## CELE_Y53F4B.18 Amidase domain-containing protein, Caenorhabditis elegans

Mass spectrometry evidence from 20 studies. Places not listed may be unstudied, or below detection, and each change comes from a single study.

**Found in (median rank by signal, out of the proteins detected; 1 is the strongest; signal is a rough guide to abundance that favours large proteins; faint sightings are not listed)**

  intestine	#1100 of 2100 (1 study)
  dauer larva	#1400 of 3100 (1 study)
  whole organism	#2000 of 4500 (5 studies, 1300 to 2700)
  whole animal	#2500 of 5500 (2 studies, 2100 to 2800)
  whole body	#2600 of 5100 (4 studies, 760 to 3200)
  young adult	#3000 of 5200 (2 studies, 2400 to 3500)

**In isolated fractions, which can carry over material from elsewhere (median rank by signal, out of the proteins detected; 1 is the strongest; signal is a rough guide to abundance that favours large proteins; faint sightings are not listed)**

  whole-animal lysate, insoluble fraction	#720 of 2700 (1 study)

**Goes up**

  single whole adult Caenorhabditis elegans worms | adult day 10 vs adult day 1 | 2.9x (n=10)
  single whole adult Caenorhabditis elegans worms | adult day 5 vs adult day 1 | 2.6x (n=11)
  single whole aged Caenorhabditis elegans worms | mobility class C vs mobility class A | 1.7x (n=10)
  single whole aged Caenorhabditis elegans worms | mobility class C vs mobility class B | 1.6x (n=10)
  insoluble protein aggregates from Caenorhabditis elegans | day 6 vs day 0, wild type | 1.7x (n=3)
  whole adult C. elegans worms | day 15 vs day 1 of adulthood, wild type | 2.7x (n=4)
  whole adult Caenorhabditis elegans worms fed E. coli HT115 | adult day 12 vs adult day 2, both control RNAi | 2.3x (n=5)

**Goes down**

  whole L1 larvae of Caenorhabditis elegans lin-52(n771) mutants | UV-B (60 mJ/cm2, 6 h) vs mock treatment | 1.7x (n=5)
  whole daf-2(e1370) mutant Caenorhabditis elegans larvae | L3 larvae (exiting dauer) vs dauer larvae | 5.2x (n=3)
  soluble fraction of lysate from non-synchronized hsp-17 deletion Caenorhabditis elegans heated at 37 °C | added Sip1 vs no added chaperone | 1.7x (n=4)
  whole adult Caenorhabditis elegans worms fed E. coli HT115 | tif-1A RNAi vs control RNAi at adult day 12 | 1.7x (n=5)

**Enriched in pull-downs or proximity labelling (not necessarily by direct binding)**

  antiserum co-immunoprecipitations from lysate of mixed-stage Caenorhabditis elegans worms | Sip1 pull-down vs pre-immune serum control, at 20 °C | 3.7x (n=3)
  antiserum co-immunoprecipitations from lysate of mixed-stage Caenorhabditis elegans worms | Hsp16.2 pull-down vs pre-immune serum control, at 20 °C | 5.8x (n=3)

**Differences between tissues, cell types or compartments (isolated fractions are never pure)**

  Caenorhabditis elegans | gonad vs intestine, single-worm tissue | 25x lower (n=6)